== Triticum aestivum LOC123182455 (Cysteine proteinase inhibitor) ==

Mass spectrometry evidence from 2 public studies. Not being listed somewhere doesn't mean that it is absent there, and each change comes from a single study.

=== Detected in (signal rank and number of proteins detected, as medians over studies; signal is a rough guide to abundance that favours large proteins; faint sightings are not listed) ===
* leaf; no. 1300 of 4100 (1 study)
* root; no. 2000 of 6100 (1 study)

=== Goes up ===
* drought (20% PEG-6000, 8 days) vs control [leaves of hydroponically grown wheat seedlings (cultivar Leningradskaya 6)]: 1.4× (n=3)